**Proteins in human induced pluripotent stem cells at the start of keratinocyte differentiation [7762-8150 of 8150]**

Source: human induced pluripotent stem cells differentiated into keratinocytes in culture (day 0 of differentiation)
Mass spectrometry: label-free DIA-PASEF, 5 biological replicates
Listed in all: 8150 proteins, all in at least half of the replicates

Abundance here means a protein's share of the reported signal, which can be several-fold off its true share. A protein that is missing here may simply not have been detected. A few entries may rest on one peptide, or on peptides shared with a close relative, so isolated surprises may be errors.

gene	accession	share (ppm)
ZNF264	O43296	4.6
DENND1A	Q8TEH3	4.5
USP3	Q9Y6I4	4.5
SH3RF1	Q7Z6J0	4.5
CASTOR1	Q8WTX7	4.5
UAP1L1	Q3KQV9	4.5
ARHGEF19	Q8IW93	4.5
CELSR2	Q9HCU4	4.5
GLI2	P10070	4.5
SLC35F6	Q8N357	4.5
PPP1R3B	Q86XI6	4.5
BBS2	Q9BXC9	4.5
ZIK1	Q3SY52	4.5
CCNDBP1	O95273	4.5
COA5	Q86WW8	4.5
SLC16A3	O15427	4.5
STC2	O76061	4.5
NMRK1	Q9NWW6	4.4
ZBTB33	Q86T24	4.4
GAS6	Q14393	4.4
SDCCAG8	Q86SQ7	4.4
MFSD14A	Q96MC6	4.4
HAPLN3	Q96S86	4.4
EEF1AKMT4	P0DPD7	4.4
ARHGAP11A	Q6P4F7	4.4
ZNF829	Q3KNS6	4.4
HSPA6	P17066	4.3
SEC14L1	Q92503	4.3
PPP1R3D	O95685	4.3
PUS10	Q3MIT2	4.3
ANKRD54	Q6NXT1	4.3
CPE	P16870	4.3
IFT80	Q9P2H3	4.3
SLC25A46	Q96AG3	4.3
ST3GAL4	Q11206	4.3
TSPYL2	Q9H2G4	4.3
CSNK1G1	Q9HCP0	4.3
LTBP1	Q14766	4.3
ZNF331	Q9NQX6	4.3
ZNF444	Q8N0Y2	4.3
ZSCAN2	Q7Z7L9	4.3
EPB41L4B	Q9H329	4.3
RGS12	O14924	4.3
EFHD1	Q9BUP0	4.3
DIXDC1	Q155Q3	4.2
LPGAT1	Q92604	4.2
CENPP	Q6IPU0	4.2
SZRD1	Q7Z422	4.2
PDE3A	Q14432	4.2
VASH2	Q86V25	4.2
SCNM1	Q9BWG6	4.2
FOXJ3	Q9UPW0	4.2
PCDH7	O60245	4.2
YAE1	Q9NRH1	4.2
TSPAN15	O95858	4.2
LGALS7	P47929	4.2
NEFM	P07197	4.2
SLC35A1	P78382	4.2
MBOAT2	Q6ZWT7	4.2
CA3	P07451	4.2
RFWD3	Q6PCD5	4.2
FBXO33	Q7Z6M2	4.1
SETD7	Q8WTS6	4.1
TM7SF3	Q9NS93	4.1
CHCHD7	Q9BUK0	4.1
SERPINI1	Q99574	4.1
ZDHHC21	Q8IVQ6	4.1
PPP1R9A	Q9ULJ8	4.1
MACC1	Q6ZN28	4.1
COL26A1	Q96A83	4.1
COL5A2	P05997	4.1
CER1	O95813	4.1
PCGF3	Q3KNV8	4
STARD13	Q9Y3M8	4
ALDH1L1	O75891	4
WLS	Q5T9L3	4
SLC39A8	Q9C0K1	4
FEZ2	Q9UHY8	4
SLC7A6	Q92536	4
FILIP1L	Q4L180	4
ATG4C	Q96DT6	4
RESF1	Q9HCM1	4
SLC35B3	Q9H1N7	4
RHOB	P62745	4
IRF7	Q92985	4
NCOA6	Q14686	4
KRT79	Q5XKE5	4
METTL6	Q8TCB7	4
SP4	Q02446	4
MIDN	Q504T8	3.9
RNF216	Q9NWF9	3.9
SIX6	O95475	3.9
BSPRY	Q5W0U4	3.9
DTX3L	Q8TDB6	3.9
CFAP36	Q96G28	3.9
ZNF670	Q9BS34	3.9
SYNJ1	O43426	3.9
C6orf47	O95873	3.9
LRRC8E	Q6NSJ5	3.9
AP5S1	Q9NUS5	3.9
SNAPC3	Q92966	3.9
KDM4B	O94953	3.9
ATG14	Q6ZNE5	3.9
LHFPL2	Q6ZUX7	3.9
SLC37A3	Q8NCC5	3.9
MYBL2	P10244	3.9
BBX	Q8WY36	3.9
ASDURF	L0R819	3.8
FASTK	Q14296	3.8
CNPY4	Q8N129	3.8
ZCCHC7	Q8N3Z6	3.8
AXIN1	O15169	3.8
PPIAL4A	Q9Y536	3.8
SOX3	P41225	3.8
SYNGAP1	Q96PV0	3.8
DESI1	Q6ICB0	3.8
CDR2	Q01850	3.8
PIGH	Q14442	3.8
STMN3	Q9NZ72	3.8
PLEKHF1	Q96S99	3.8
GDPGP1	Q6ZNW5	3.8
ESCO1	Q5FWF5	3.8
NPHP3	Q7Z494	3.8
DNAJC25	Q9H1X3	3.8
PLCD3	Q8N3E9	3.8
PBX3	P40426	3.8
HLA-E	P13747	3.7
ARL4C	P56559	3.7
AGFG2	O95081	3.7
GAP43	P17677	3.7
TMEM9B	Q9NQ34	3.7
ATG10	Q9H0Y0	3.7
TMEM222	Q9H0R3	3.7
PAQR7	Q86WK9	3.7
NAGPA	Q9UK23	3.7
TFAP2B	Q92481	3.7
TRIM37	O94972	3.7
DMWD	Q09019	3.7
IQSEC2	Q5JU85	3.6
TMEM87B	Q96K49	3.6
LRAT	O95237	3.6
UPF3A	Q9H1J1	3.6
FCHSD2	O94868	3.6
PCOLCE	Q15113	3.6
F3	P13726	3.6
TANK	Q92844	3.6
LENG9	Q96B70	3.6
MATN2	O00339	3.6
UBE2E3	Q969T4	3.6
LYRM2	Q9NU23	3.6
LMBRD2	Q68DH5	3.6
PRICKLE2	Q7Z3G6	3.6
JMJD8	Q96S16	3.6
REXO1	Q8N1G1	3.5
DIRAS1	O95057	3.5
ZRSR2	Q15696	3.5
VWA1	Q6PCB0	3.5
ZNF680	Q8NEM1	3.5
ARL6	Q9H0F7	3.5
IDS	P22304	3.5
STK17B	O94768	3.5
DCAF15	Q66K64	3.5
HES1	Q14469	3.5
ZNF620	Q6ZNG0	3.5
CRISPLD1	Q9H336	3.4
ZBTB7B	O15156	3.4
ZNF888	P0CJ79	3.4
POLL	Q9UGP5	3.4
SLC18B1	Q6NT16	3.4
PPP2R5B	Q15173	3.4
RCAN3	Q9UKA8	3.4
SP110	Q9HB58	3.4
MTHFSD	Q2M296	3.4
CCP110	O43303	3.4
TAGLN3	Q9UI15	3.3
SLC35C2	Q9NQQ7	3.3
RBBP8	Q99708	3.3
GSTM3	P21266	3.3
R3HDM4	Q96D70	3.3
RHOBTB3	O94955	3.3
LPIN3	Q9BQK8	3.3
BST1	Q10588	3.3
GTF3C6	Q969F1	3.3
SNX10	Q9Y5X0	3.3
WIPF3	A6NGB9	3.3
TNFRSF10A	O00220	3.2
SH3PXD2A	Q5TCZ1	3.2
KDELR1	P24390	3.2
PTPRU	Q92729	3.2
IL6ST	P40189	3.2
SMPDL3A	Q92484	3.2
AMOT	Q4VCS5	3.2
CLCN6	P51797	3.2
KCNAB2	Q13303	3.2
TCEA2	Q15560	3.2
MET	P08581	3.2
BLOC1S3	Q6QNY0	3.2
ZNF771	Q7L3S4	3.2
ZFP3	Q96NJ6	3.2
KCTD18	Q6PI47	3.2
SEC14L2	O76054	3.2
ZNF446	Q9NWS9	3.2
MANBAL	Q9NQG1	3.2
RAB32	Q13637	3.2
MFSD8	Q8NHS3	3.1
WFIKKN1	Q96NZ8	3.1
ATF2	P15336	3.1
HRC	P23327	3.1
USP12	O75317	3.1
ATXN7L3	Q14CW9	3.1
ZFX	P17010	3.1
FIGNL2	A6NMB9	3.1
SGO2	Q562F6	3.1
ZMYM6	O95789	3.1
KLHL13	Q9P2N7	3.1
TRAF3	Q13114	3
ATL1	Q8WXF7	3
ABCC10	Q5T3U5	3
SLC37A1	P57057	3
DYNLL2	Q96FJ2	3
SIDT2	Q8NBJ9	3
ZHX1-C8orf76/C8orf76	Q96EF9	3
USP38	Q8NB14	3
MTLN	Q8NCU8	3
SLC36A4	Q6YBV0	3
MTFR2	Q6P444	3
GZF1	Q9H116	3
PDK2	Q15119	2.9
ITPRID2	P28290	2.9
COL2A1	P02458	2.9
CBX8	Q9HC52	2.9
MARVELD2	Q8N4S9	2.9
RIPOR2	Q9Y4F9	2.9
ZNF639	Q9UID6	2.9
ADAMTSL4	Q6UY14	2.9
ENC1	O14682	2.9
DKK3	Q9UBP4	2.9
CENPL	Q8N0S6	2.9
LTBP4	Q8N2S1	2.9
PPP3R1	P63098	2.9
SOS2	Q07890	2.8
CBR3	O75828	2.8
RAB11FIP5	Q9BXF6	2.8
GORAB	Q5T7V8	2.8
ZNF865	P0CJ78	2.8
GSTA1/GSTA2	P08263	2.8
SLC36A1	Q7Z2H8	2.8
UBE3B	Q7Z3V4	2.8
RMDN2	Q96LZ7	2.8
SOCS2	O14508	2.8
THTPA	Q9BU02	2.8
ERBB3	P21860	2.8
AGGF1	Q8N302	2.7
UTF1	Q5T230	2.7
LPAR1	Q92633	2.7
CLSPN	Q9HAW4	2.7
OLFML2A	Q68BL7	2.7
TMEM53	Q6P2H8	2.7
AZI2	Q9H6S1	2.6
USP20	Q9Y2K6	2.6
ZBTB48	P10074	2.6
MPND	Q8N594	2.6
SMIM24	O75264	2.6
RNF10	Q8N5U6	2.6
NENF	Q9UMX5	2.6
AFAP1L2	Q8N4X5	2.6
MBP	P02686	2.6
ALKBH3	Q96Q83	2.6
RHPN1	Q8TCX5	2.6
MFSD14B	Q5SR56	2.5
COMMD5	Q9GZQ3	2.5
ZNF394	Q53GI3	2.5
TFAP2C	Q92754	2.5
TNFAIP1	Q13829	2.5
THAP4	Q8WY91	2.5
TEPSIN	Q96N21	2.5
SPRY4	Q9C004	2.5
FZD6	O60353	2.4
TSPAN2	O60636	2.4
ERRFI1	Q9UJM3	2.4
SMAD5	Q99717	2.4
SERGEF	Q9UGK8	2.4
SMIM8	Q96KF7	2.4
PLEKHB2	Q96CS7	2.4
ACSM3	Q53FZ2	2.4
SH2D3A	Q9BRG2	2.4
STX2	P32856	2.4
ERCC8	Q13216	2.3
BLOC1S6	Q9UL45	2.3
PTPN21	Q16825	2.3
SNTA1	Q13424	2.3
CIR1	Q86X95	2.3
LYSMD1	Q96S90	2.3
ELOVL1	Q9BW60	2.3
PHETA1	Q8N4B1	2.3
EBAG9	O00559	2.3
ING3	Q9NXR8	2.3
AK5	Q9Y6K8	2.3
TMEM260	Q9NX78	2.2
IKBKE	Q14164	2.2
SERPINB7	O75635	2.2
CNEP1R1	Q8N9A8	2.2
HDAC5	Q9UQL6	2.2
RIPK4	P57078	2.2
SLC39A7	Q92504	2.2
ZNF114	Q8NC26	2.2
SNAI3	Q3KNW1	2.2
PLA2G6	O60733	2.2
ZNF317	Q96PQ6	2.2
BTG3	Q14201	2.2
TAF10	Q12962	2.2
TNFRSF10C	O14798	2.1
ANTKMT	Q9BQD7	2.1
BRF1	Q92994	2.1
SLC41A3	Q96GZ6	2.1
GRAMD2B	Q96HH9	2.1
SARG	Q9BW04	2.1
SNCG	O76070	2.1
E4F1	Q66K89	2.1
TNFRSF12A	Q9NP84	2.1
NBEAL1	Q6ZS30	2.1
MIIP	Q5JXC2	2.1
RHOD	O00212	2.1
SLC9A6	Q92581	2.1
ATP2B2	Q01814	2
MIB2	Q96AX9	2
HEG1	Q9ULI3	2
BNIP3L	O60238	2
CUL9	Q8IWT3	2
TTC33	Q6PID6	2
ZNF280D	Q6N043	2
MTPN	P58546	2
ALKBH6	Q3KRA9	2
FBLN2	P98095	2
JCAD	Q9P266	1.9
LIMCH1	Q9UPQ0	1.9
CDC14B	O60729	1.9
CD44	P16070	1.8
PEA15	Q15121	1.8
ZNF814	B7Z6K7	1.8
VAMP2	P63027	1.8
NFATC2	Q13469	1.8
FST	P19883	1.7
OSTM1	Q86WC4	1.7
ZNF552	Q9H707	1.7
STARD5	Q9NSY2	1.7
ZHX3	Q9H4I2	1.7
MFSD9	Q8NBP5	1.7
PREX1	Q8TCU6	1.7
CRYBG2	Q8N1P7	1.7
EFS	O43281	1.5
ZNHIT1	O43257	1.5
PLEKHA4	Q9H4M7	1.5
FRAT2	O75474	1.5
BCL11B	Q9C0K0	1.5
GLRX	P35754	1.5
ITGA1	P56199	1.5
CBX4	O00257	1.4
IFT20	Q8IY31	1.4
MED7	O43513	1.3
IRAK4	Q9NWZ3	1.3
AFG1L	Q8WV93	1.3
CRPPA	A4D126	1.3
TTC12	Q9H892	1.3
DGKQ	P52824	1.2
CPEB4	Q17RY0	1.2
FBXL4	Q9UKA2	1.2
EFEMP1	Q12805	1.2
TOR3A	Q9H497	1.2
CTC1	Q2NKJ3	1.2
SS18L1	O75177	1.1
ZNF526	Q8TF50	1.1
FRMD4A	Q9P2Q2	1.1
RNF139	Q8WU17	1
RRAGB	Q5VZM2	1
ZNF180	Q9UJW8	0.97
LAGE3	Q14657	0.95
RNFT1	Q5M7Z0	0.9
TRAF3IP2	O43734	0.87
NSRP1	Q9H0G5	0.84
CRYGB	P07316	0.8
CXXC5	Q7LFL8	0.79
MT1H	P80294	0.79
SYNE4	Q8N205	0.67
E2F5	Q15329	0.61
ITM2A	O43736	0.58
ZNF200	P98182	0.47
DEAF1	O75398	0.38
MT2A	P02795	0.087